Title: PPP2R2A Serine/threonine-protein phosphatase 2A 55 kDa regulatory subunit B, Chlorocebus sabaeus

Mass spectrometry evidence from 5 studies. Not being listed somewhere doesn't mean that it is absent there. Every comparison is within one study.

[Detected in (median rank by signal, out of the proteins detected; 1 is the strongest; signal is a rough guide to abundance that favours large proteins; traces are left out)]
Vero E6 cells [rank 1900 of 5100 (2 studies, 1800 to 1900)]
Vero E6 cells (Chlorocebus sabaeus with Severe acute respiratory syndrome coronavirus 2) [rank 1700 of 4300 (4 studies, 610 to 2300)]
COS-7 cells [rank 2900 of 7900 (1 study)]